LOC123136851 – Aldo_ket_red domain-containing protein, Triticum aestivum

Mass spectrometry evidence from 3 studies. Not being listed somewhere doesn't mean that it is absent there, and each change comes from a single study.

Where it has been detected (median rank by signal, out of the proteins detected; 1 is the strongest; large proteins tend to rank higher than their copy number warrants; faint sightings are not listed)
sourdough (microbial community with Triticum aestivum)  no. 130 of 2500 (1 study)
wheat flour  no. 150 of 1900 (1 study)
root  no. 3400 of 6100 (1 study)

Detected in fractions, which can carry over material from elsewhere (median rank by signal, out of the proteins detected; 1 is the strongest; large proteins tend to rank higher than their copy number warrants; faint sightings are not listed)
grain flour, albumin/globulin extract  no. 94 of 430 (1 study)